# MIP6 – RNA-binding protein MIP6, Saccharomyces cerevisiae [P38760]

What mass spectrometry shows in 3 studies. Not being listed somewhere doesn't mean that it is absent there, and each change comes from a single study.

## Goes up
- 10 h vs 0 h in sporulation medium [diploid SK1 budding yeast cells]: 1.6× (n=3)
- cdc20 meiotic null vs wild type, both at 10 h in sporulation medium [diploid SK1 budding yeast cells]: 3× (n=2)
- ubc4 deletion vs wild type [exponentially growing Saccharomyces cerevisiae W303 cells in YEPD medium at 25 °C]: 1.6× (n=3)

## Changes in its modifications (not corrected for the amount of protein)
- S4 phosphorylation (P38760): 80 min (anaphase I) vs 50 min (metaphase I) after prophase I release [meiotic Saccharomyces cerevisiae SK1 GAL-NDT80 GAL4.ER cells synchronised by prophase I arrest and release]: 2.1× higher (n=2)